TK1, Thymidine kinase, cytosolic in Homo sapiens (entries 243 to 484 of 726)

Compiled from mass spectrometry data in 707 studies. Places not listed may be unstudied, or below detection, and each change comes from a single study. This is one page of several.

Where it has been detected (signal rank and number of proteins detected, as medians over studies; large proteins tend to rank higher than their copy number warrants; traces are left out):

NB1 cells; rank 3100 of 8300 (2 studies, 2900 to 3300)
RPE1 cells; rank 1900 of 3000 (1 study)
H1792 cells; rank 1900 of 2900 (1 study)
Ewing sarcoma xenograft tumors (Homo sapiens with Mus musculus); rank 2600 of 5600 (1 study)
MOLT-16 cells; rank 2000 of 3400 (1 study)
hematopoietic stem cells; rank 2000 of 3500 (1 study)
SD-1 cells; rank 2600 of 5700 (1 study)
HPAF-II cells; rank 2200 of 3800 (2 studies, 1700 to 2600)
SU-DIPGXIII cells; rank 1800 of 2600 (1 study)
A375 cells; rank 2700 of 6100 (11 studies, middle half 2200 to 3100)
Hs 578T cells; rank 2600 of 5500 (1 study)
iPS cells; rank 2200 of 3800 (4 studies, 1700 to 3200)
PLB-985 cells; rank 2700 of 5900 (1 study)
KBM-7 cells; rank 3100 of 7500 (1 study)
SQ20B cells; rank 2000 of 3200 (1 study)
cancer-associated fibroblasts; rank 2900 of 6700 (2 studies, 2600 to 3300)
SET-2 cells; rank 2700 of 5900 (1 study)
iPSC-derived cardiomyocytes; rank 3300 of 8600 (2 studies, 3100 to 3500)
OCI cells; rank 1900 of 2900 (1 study)
RKO cells; rank 2900 of 6500 (6 studies, 1800 to 4000)
HBEC3-KT cells; rank 2400 of 4600 (1 study)
HCT-15 cells; rank 2600 of 5400 (1 study)
RCC4 cells; rank 2800 of 6300 (1 study)
NCI-H2030 cells; rank 2700 of 5600 (2 studies, 2000 to 3400)
WM239A cells; rank 3000 of 7200 (1 study)
keratinocytes; rank 2300 of 4200 (3 studies, 2300 to 2700)
H226 cells; rank 2000 of 3100 (1 study)
LM2 cells; rank 3100 of 7400 (1 study)
CD4+ CAR-T cells; rank 2600 of 5100 (1 study)
NB4 cells; rank 2800 of 6000 (1 study)
ovarian clear cell carcinoma cells; rank 2900 of 6100 (1 study)
T-REx-293 cells; rank 3100 of 7100 (2 studies, 2700 to 3500)
NLF cells; rank 2200 of 3600 (1 study)
EA.hy926 cells; rank 3300 of 7900 (2 studies, 1600 to 4900)
IGROV1 cells; rank 2700 of 5200 (1 study)
MCF10A cells; rank 3200 of 7400 (3 studies, 1800 to 4300)
HCC1937 cells; rank 2400 of 4100 (1 study)
22Rv1 cells; rank 2700 of 5200 (7 studies, 1400 to 3700)
KURAMOCHI cells; rank 2700 of 5100 (1 study)
A549-hACE2 cells (Homo sapiens with Severe acute respiratory syndrome coronavirus 2); rank 3100 of 6700 (1 study)
SH-SY5Y cells; rank 3300 of 7500 (11 studies, middle half 3100 to 3600)
Jurkat cells; rank 3200 of 7100 (10 studies, middle half 2800 to 3400)
Flp-In T-REx 293 cells; rank 3500 of 8300 (1 study)
H4 neuroglioma cells; rank 2300 of 3500 (1 study)
giant cell tumor of bone cells; rank 3200 of 7000 (1 study)
iPSC-derived neurons; rank 3100 of 6300 (2 studies, 1100 to 5000)
HFFF-TERT fibroblasts (Homo sapiens with Human betaherpesvirus 5); rank 3200 of 7000 (2 studies, 2900 to 3600)
ME-1 cells; rank 2900 of 5800 (1 study)
N/TERT keratinocytes; rank 2700 of 4700 (1 study)
activated CD4+ T cells; rank 2300 of 3400 (1 study)
OCI-AML2 cells; rank 3000 of 6100 (1 study)
melanoma cells; rank 3400 of 7400 (1 study)
Caco-2 cells; rank 2700 of 4900 (6 studies, 710 to 3600)
MAST109 cells; rank 3700 of 8700 (1 study)
H4 cells; rank 2800 of 5100 (1 study)
diffuse intrinsic pontine glioma cells; rank 2500 of 4100 (1 study)
SU.86.86 cells; rank 3500 of 7900 (1 study)
prostate cancer organoids; rank 3300 of 7100 (1 study)
HepAD38 cells; rank 2600 of 4400 (1 study)
EOL-1 cells; rank 3000 of 5900 (1 study)
U937 cells; rank 3000 of 5800 (5 studies, 1700 to 3400)
ES-2 cells; rank 2800 of 4800 (1 study)
embryoid bodies; rank 3400 of 7200 (1 study)
A549-hACE2 cells; rank 3300 of 6700 (1 study)
SK-N-BE(2)-C cells; rank 2800 of 4700 (1 study)
stem cell-derived cerebral organoids; rank 3000 of 5600 (1 study)
Merkel cell carcinoma xenograft tumor (Homo sapiens with Mus musculus); rank 4200 of 11000 (1 study)
Calu-3 cells; rank 3500 of 7400 (2 studies, 3300 to 3700)
blastocyst; rank 3100 of 5800 (1 study)
neuroblastoma cells; rank 2500 of 3800 (1 study)
ovarian tumor; rank 3700 of 8100 (2 studies, 3300 to 4200)
A375R cells; rank 3100 of 5600 (1 study)
JeKo-1 cells; rank 3100 of 5500 (1 study)
DKFZ-BT40 cells; rank 3100 of 5600 (1 study)
iPSC-derived midbrain progenitor cells; rank 3400 of 6700 (1 study)
GAMG cells; rank 3500 of 7000 (2 studies, 2700 to 4300)
LNCaP AI cells; rank 3400 of 6700 (1 study)
skin fibroblasts; rank 3400 of 6400 (2 studies, 2600 to 4200)
LM3 cells; rank 3100 of 5300 (1 study)
KM12L4a cells; rank 3200 of 5600 (1 study)
iPSC-derived microglia; rank 3500 of 6500 (1 study)
H9 embryonic stem cells; rank 2900 of 4600 (1 study)
BT-549 cells; rank 3600 of 7000 (3 studies, 2600 to 5000)
BE(2)-C cells; rank 3200 of 5400 (2 studies, 2400 to 4000)
OCI-AML5 cells; rank 3300 of 5900 (1 study)
cerebral organoids; rank 3200 of 5400 (1 study)
colon organoids; rank 3700 of 7500 (1 study)
jejunal enteroids; rank 3600 of 6700 (1 study)
neural progenitor cells; rank 3500 of 6500 (2 studies, 3100 to 4000)
VL-17A cells; rank 3400 of 6100 (1 study)
KCNR cells; rank 4100 of 8700 (1 study)
neural stem cells; rank 4000 of 8400 (2 studies, 3900 to 4100)
GSC456 glioblastoma stem cells; rank 3700 of 7000 (1 study)
OV231 cells; rank 3800 of 7200 (1 study)
TEX cells; rank 3600 of 6800 (1 study)
osteosarcoma cells; rank 3800 of 7100 (1 study)
SK-N-SH cells (Homo sapiens with Severe acute respiratory syndrome coronavirus 2); rank 3000 of 4600 (1 study)
T2 cells; rank 3100 of 4700 (1 study)
HMy2.C1R cells; rank 4000 of 7700 (1 study)
iPSC-derived astrocytes (Homo sapiens with JC polyomavirus); rank 4000 of 7600 (1 study)
THP-1 macrophages; rank 3400 of 5500 (1 study)
transplanted colon organoids; rank 3800 of 6700 (1 study)
pancreatic cancer cells; rank 3900 of 7000 (2 studies, 3800 to 4000)
TT cells; rank 4200 of 8100 (1 study)
RC-K8 cells; rank 4200 of 7800 (1 study)
placenta barrier model; rank 4000 of 7000 (1 study)
colorectal cancer organoids; rank 3800 of 6300 (2 studies, 3400 to 4200)
pancreatic duct-like organoids; rank 3400 of 5000 (2 studies, 2700 to 4100)
Mast97 cells; rank 4500 of 8700 (1 study)
LS1034 cells; rank 4300 of 7900 (1 study)
colorectal tumor; rank 4900 of 10000 (1 study)
leukemic stem/progenitor cells; rank 4300 of 7800 (1 study)
HFF-1 cells; rank 4000 of 6500 (2 studies, 1900 to 6100)
umbilical vein endothelial cells; rank 3800 of 5900 (2 studies, 3600 to 4100)
breast; rank 3800 of 5900 (1 study)
bone marrow plasma cells; rank 3900 of 5900 (1 study)
soleus muscle; rank 3900 of 5800 (1 study)
brain microvascular endothelial cells; rank 3700 of 5300 (3 studies, 1900 to 4600)
ARPE-19 cells; rank 4100 of 6600 (2 studies, 2900 to 5400)
K029A cells; rank 4200 of 6600 (1 study)
D283 Med cells; rank 5000 of 9600 (1 study)
HUVEC; rank 4200 of 6500 (3 studies, 3800 to 4800)
vertebra; rank 4000 of 5700 (1 study)
dermal fibroblasts; rank 4300 of 6400 (3 studies, 3900 to 4700)
PSN1 cells; rank 5000 of 8900 (1 study)
urothelial cells (Homo sapiens with BK polyomavirus); rank 4600 of 7500 (1 study)
lung; rank 5000 of 8800 (3 studies, 1500 to 6100)
urothelial cells; rank 4700 of 7500 (1 study)
2-cell embryo; rank 4300 of 6100 (1 study)
head and neck squamous cell carcinoma tumor; rank 5300 of 9200 (1 study)
fibroblasts (Homo sapiens with Human betaherpesvirus 5); rank 4600 of 6900 (1 study)
liver sinusoidal endothelial cells; rank 4600 of 6800 (1 study)
Huh7 cells (Homo sapiens with MERS coronavirus); rank 4600 of 6900 (1 study)
patient-derived tumoroids; rank 4500 of 6600 (1 study)
HFFF-TERT fibroblasts (Homo sapiens with human cytomegalovirus); rank 4800 of 7300 (1 study)
SW1463 cells; rank 5200 of 8600 (1 study)
brain endothelial cells; rank 5500 of 8500 (1 study)
renal proximal tubular epithelial cells (Homo sapiens with BK polyomavirus); rank 5200 of 7500 (1 study)
aortic endothelial cells; rank 5800 of 8600 (1 study)

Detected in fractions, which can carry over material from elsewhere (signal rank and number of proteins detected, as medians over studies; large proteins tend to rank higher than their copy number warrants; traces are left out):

K562 cells, lysosomal insoluble fraction; rank 430 of 3600 (1 study)
fibroblasts, organelles (Homo sapiens with Murine respirovirus); rank 850 of 6700 (1 study)
HCT116 cells, cytoplasm; rank 570 of 2700 (1 study)
HEK293F cells, cytosol; rank 640 of 2900 (1 study)
K562 cells, NP-40-soluble fraction; rank 920 of 5400 (1 study)
fibroblasts, cytosol; rank 1100 of 6100 (1 study)
16HBE14o- cells, microvesicles; rank 900 of 3800 (1 study)
fibroblasts, cytosol (Homo sapiens with Murine respirovirus); rank 1200 of 5900 (1 study)
IMR-90 cells, soluble fraction; rank 1300 of 7100 (1 study)
K562 cells, lysosomes; rank 1000 of 3700 (1 study)
fibroblasts, organelles; rank 1400 of 6700 (1 study)
SW480 cells, culture medium; rank 1400 of 5100 (1 study)
IMR-90 cells, insoluble fraction; rank 2000 of 7300 (1 study)

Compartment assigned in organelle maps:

cytosol; NCI-H1975 cells, HEK293 cells, SGBS preadipocytes
nucleus (UniProt gives cytoplasm); MRC-5 cells, fibroblasts
dense cytosol; MRC-5 cells, fibroblasts

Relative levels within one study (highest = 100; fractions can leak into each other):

haematopoietic and lymphoid cancer cell lines 100, breast cancer cell lines 92, autonomic ganglia cancer cell lines 81, esophagus cancer cell lines 72, down to central nervous system cancer cell lines 34
HCC1143 cells 100, HCC38 cells 67, MDA-MB-157 cells 61, BT-20 cells 51, down to HCC1419 cells 32
induced pluripotent stem cells 100, foreskin fibroblasts 58, embryoid bodies 56
HT-29 cells 100, induced pluripotent stem cells 68, RKO cells 57
embryonic stem cells 100, embryoid bodies 59, foreskin fibroblasts 56
THP-1 cells 100, ML-2 cells 79, UT-7 cells 78, KG-1 cells 75, down to OCI-AML5 cells 17
SK-MEL-1 cells 100, SH-4 cells 74, SK-MEL-3 cells 63, RPMI-7951 cells 20, down to A375 cells 12
KYSE-270 cells 100, COR-L24 cells 92, SU.86.86 cells 61, TT cells 43
SK-BR-3 cells membranes 100, PNT2 cells membranes 86
CAL-33 cells 100, SK-N-AS cells 90, HEK293T cells 81, Jurkat cells 23
HCT116 cells 100, U2OS cells 97, HEK293T cells 38, RPE1 cells 30
HLE cells 100, PH5CH hepatocytes 59, HLF cells 47, HuH-6 cells 33, down to SNU-182 cells 9
A431 cells 100, K562 cells 72, BLM cells 59, LPS141 cells 53, down to Jurkat cells 13
SW1990 cells 100, Panc 10.05 cells 50, HPAC cells 45, MIA PaCa-2 cells 38, down to AsPC-1 cells 18
K562 cells 100, U2OS cells 96, A549 cells 90, MCF7 cells 79, down to LNCaP cells 1
HLE cells 100, PH5CH cells 59, HLF cells 47, PH5CM-LTb1 cells 45, down to SNU-182 cells 9
NIH:OVCAR-3 cells 100, CaOV3 cells 77, OVSAHO cells 68, JHOC-5 cells 53, down to A2780 cells 28
fractions of neural stem cells: cytosol 100, whole 67, nucleus 25
K562 cells 100, NOMO-1 cells 64, MOLM-16 cells 35
fractions of HEK293T cells: whole 100, microsomes 62, REEP5-positive ER membrane vesicles 27

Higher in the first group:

human 22Rv1 prostate cancer cells vs human RWPE-1 benign prostate epithelial cells | 22Rv1 prostate cancer cells vs benign RWPE-1 cells, both in MEM | 1.9× (n=3)
human A1847 ovarian cancer cells | dBET6-resistant vs parental | 2× (n=4)
human A375 melanoma cells | gemcitabine (20 nM, 24 h) vs untreated | 2.9× (n=3)
primary B cells isolated from human peripheral blood and cultured | EBV infection (2 days) vs uninfected | 1.8× (n=3)
primary B cells isolated from human peripheral blood and cultured | EBV infection (4 days) vs uninfected | 41× (n=3)
primary B cells isolated from human peripheral blood and cultured | EBV infection (7 days) vs uninfected | 30× (n=3)
primary B cells isolated from human peripheral blood and cultured | EBV infection (14 days) vs uninfected | 24× (n=3)
primary B cells isolated from human peripheral blood and cultured | EBV infection (28 days) vs uninfected | 15× (n=3)
human BT-549 breast cancer cells vs human MCF-10A breast epithelial cells | BT-549 triple-negative breast cancer cells vs non-tumorigenic MCF-10A cells | 4.1× (n=9)
FACS-sorted erythroid cells from in vitro differentiation of human CD34+ hematopoietic stem and progenitor cells | late basophilic stage vs proerythroblast/early basophilic stage | 1.7× (n=4)
human fibroblast cells | Sendai virus (8 h) vs uninfected | 1.4× (n=2)
human HCT116 colorectal cancer cells | BRG1 knockout after 8 months vs early time point | 1.4× (n=2)
human HEK293 Flp-In T-REx cells | ATP5MG-tFT vs ILE-Deg-tFT expression | 1.5× (n=4)
human HEK293 cells | COX6B1 knockout vs wild type | 1.6× (n=3)
human HEK293T cells | MLN4924 (2 µM, 24 h) vs DMSO | 1.8× (n=3)
human HEK293T cells | chronic heat stress 39 °C for 4 days vs 37 °C, Hsp90α knockout | 1.6× (n=3)
human HEK293T cells | MG132 vs DMSO in complete medium | 2.6× (n=4)
human HEK293T cells | MLN4924 vs DMSO in complete medium | 1.9× (n=4)
human HEK293T cells | MG132 vs DMSO in cysteine-free medium | 3.6× (n=4)
human HEK293T cells | MLN4924 vs DMSO in cysteine-free medium | 1.8× (n=4)
human hematopoietic stem cells cultured ex vivo | day 11 vs day 7 of culture | 4.4× (n=4)
human HFF-1 foreskin fibroblasts | HCMV infection (48 h) vs mock, in ZAP knockout cells | 5.9× (n=4)
human HG-3 chronic lymphocytic leukaemia cells, fludarabine-resistance model 2 (continuous EC50 exposure) | fludarabine (2.8 µM, 24 h) vs DMSO in sensitive cells | 2.4× (n=4)
human HT-1080 fibrosarcoma cells | elesclomol with CuCl2 vs vehicle (DMSO) | 1.4× (n=3)
human HT-1080 cells | NCGC-6782 (1 µM, 24 h) vs DMSO | 2× (n=4)
human HT-1080 cells | PSTK knockout vs wild type | 2× (n=5)
human hTERT-RPE-1 cells synchronised with palbociclib | 6 h (S phase) vs 0 h after release from palbociclib arrest | 2× (n=2)
human hTERT-RPE-1 cells synchronised with palbociclib | 10 h (G2) vs 0 h after release from palbociclib arrest | 2.9× (n=2)
human hTERT-RPE-1 cells synchronised with palbociclib | 15 h (M/early G1) vs 0 h after release from palbociclib arrest | 3.1× (n=2)
human induced pluripotent stem cells 201B7 vs human dermal fibroblasts HDF1388 in culture | iPSC 201B7 vs parental dermal fibroblasts | 4.3× (n=3)
small extracellular vesicles from the supernatant of human iPSC-derived astrocytes | JC polyomavirus infection (day 28) vs mock infection | quantified only in JCPyV D28 (n=4)
human induced pluripotent stem cells differentiated into keratinocytes in culture | passage 0 vs day 17 of differentiation | 2.6× (n=5)
human iPSC-derived (KOLF2.1J) neurons differentiated for 21 days | H1N1 (MOI 5, 48 h) vs mock infection | 1.9× (n=3)
human iPSC-derived (KOLF2.1J) neurons differentiated for 21 days | HSV-1 (MOI 1, 5 days) vs mock infection | 1.5× (n=3)
human K029A melanoma cells | chronic BRAF-inhibitor resistant vs parental, both DMSO-treated | 1.3× (n=3)
human K029A melanoma cells | pitavastatin plus GGPP vs pitavastatin alone, in BRAF-inhibitor resistant cells | 2× (n=3)
lysosomes isolated by Lyso-IP from human K562 CRISPRi cells (total lysosomal extract) | ATP6V1E1 knockdown vs non-targeting control | 1.5× (n=3)
human KGN granulosa tumor cells | PUM2 siRNA vs non-targeting siRNA | 1.6× (n=3)
early-stage non-small cell lung cancer tumours | squamous cell carcinoma vs adenocarcinoma | 1.3× (n=32)
early-stage non-small cell lung cancer tumours | large cell carcinoma vs adenocarcinoma | 1.5× (n=22)
human MCF-7 breast cancer cells | Melbourne Medium vs conventional DMEM, both in 2D culture | 2.6× (n=4)
human MDA-MB-231 breast cancer cells | Melbourne Medium vs conventional DMEM, both in 2D culture | 4.9× (n=4)
human MDA-MB-231 breast cancer cells | actinomycin D (18 h) vs untreated | 3.6× (n=5)
human MDA-MB-231 breast cancer cells | CX-5461 (18 h) vs untreated | 2.4× (n=5)
human MDA-MB-231 triple-negative breast cancer cells | TR-57 (150 nM, 48 h) vs DMSO vehicle | 2.3× (n=11)
human MDA-MB-231 breast cancer cells vs human MCF-10A breast epithelial cells | MDA-MB-231 triple-negative breast cancer cells vs non-tumorigenic MCF-10A cells | 20× (n=9)
human MDA-MB-435 cells | CPYPP (10 µM, 24 h) vs untreated | 4.2× (n=2)
human MEL202 uveal melanoma cells with SF3B1 R625G mutation | talazoparib (50 nM, 48 h) vs DMSO | 1.5× (n=3)
human MM.1S multiple myeloma cells | pomalidomide (24 h) vs DMSO | 1.4× (n=2)
human NB1 neuroblastoma cells | ALKAL2 (24 h) vs untreated | 1.6× (n=2)
human OPM2 multiple myeloma cells | 3 nM carfilzomib (16 h) vs DMSO | 1.5× (n=3)
human OV231 ovarian cancer cells | wheldone (1 µM, 24 h) vs DMSO | 2× (n=3)
human OVCAR3 ovarian cancer cells | wheldone (1 µM, 24 h) vs DMSO | 1.6× (n=3)
human pancreatic ductal adenocarcinoma cells | sotorasib plus JWJ-01-306 vs sotorasib alone (5 days) | 1.7× (n=3)
human PaTu-8902 pancreatic cancer cells | 5 uM brequinar (24 h) vs DMSO | 1.4× (n=3)
human PaTu-8902 pancreatic cancer cells | 5 uM brequinar (7 days) vs DMSO | 1.5× (n=3)
human PaTu-8988T pancreatic cancer cells | 5 uM brequinar (24 h) vs DMSO | 2× (n=3)
human PC3 prostate cancer cells vs human RWPE-1 benign prostate epithelial cells | PC3 prostate cancer cells vs benign RWPE-1 cells, both in MEM | 5.4× (n=3)
human RD embryonal rhabdomyosarcoma cells | STAU1 knockdown vs control | 8× (n=3)
human induced pluripotent stem cell-derived retinal pigment epithelium monolayers | 12 h after enzymatic dissociation vs undissociated monolayer | 1.3× (n=3)
human induced pluripotent stem cell-derived retinal pigment epithelium monolayers | 48 h after enzymatic dissociation vs undissociated monolayer | 7.5× (n=3)
human RPE1 cells arrested in G1 with palbociclib | palbociclib alone (enlarged) vs palbociclib plus Torin1 for 6 days | 3.5× (n=3)
human RPE1 cells arrested in G1 with palbociclib | enlarged cells vs contact-inhibited cells, both in palbociclib for 6 days | 2.6× (n=3)
human SK-N-BE2 neuroblastoma cells | VZV infection (48 h) vs uninfected | 1.6× (n=12)
human SK-N-BE2 neuroblastoma cells | VZV infection (22 h) vs uninfected | 1.5× (n=4)
human SK-N-BE2 neuroblastoma cells | VZV infection (30 h) vs uninfected | 1.9× (n=4)
human SKOV3-IP1 ovarian cancer cells | 500 nM decitabine vs untreated | 2.3× (n=3)